PA14_35270 (Putative cytochrome c), Pseudomonas aeruginosa

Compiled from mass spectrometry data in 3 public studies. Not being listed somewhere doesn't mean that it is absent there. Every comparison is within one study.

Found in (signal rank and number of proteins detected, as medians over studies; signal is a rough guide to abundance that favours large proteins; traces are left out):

* cultured cells — #1500 of 3500 (2 studies, 1200 to 1800)

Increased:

* Pseudomonas aeruginosa PA14 liquid cultures | 3 h vs 1 h of growth | 2× (n=4)

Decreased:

* Pseudomonas aeruginosa UCBPP-PA14 cells in MOPS minimal medium | nutrient-replete growth vs 48 h nitrogen starvation | 4.2× (n=4)